Human herpesvirus 1 Large tegument protein deneddylase (UL36) [P10220]

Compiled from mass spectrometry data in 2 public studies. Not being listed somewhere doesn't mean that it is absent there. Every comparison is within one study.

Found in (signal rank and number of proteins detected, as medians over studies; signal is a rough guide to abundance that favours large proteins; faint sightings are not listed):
mature monocyte-derived dendritic cells (Homo sapiens with human herpesvirus 2)  #2400 of 3800 (1 study)
iPSC-derived neurons (Homo sapiens with Human alphaherpesvirus 1)  #4300 of 8400 (1 study)

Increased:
human iPSC-derived (KOLF2.1J) neurons differentiated for 21 days | HSV-1 (MOI 0.1, 5 days) vs mock infection | 22× (n=3)
human iPSC-derived (KOLF2.1J) neurons differentiated for 21 days | HSV-1 (MOI 1, 5 days) vs mock infection | 23× (n=3)
human iPSC-derived (KOLF2.1J) neurons differentiated for 21 days | HSV-1 (MOI 5, 5 days) vs mock infection | 28× (n=3)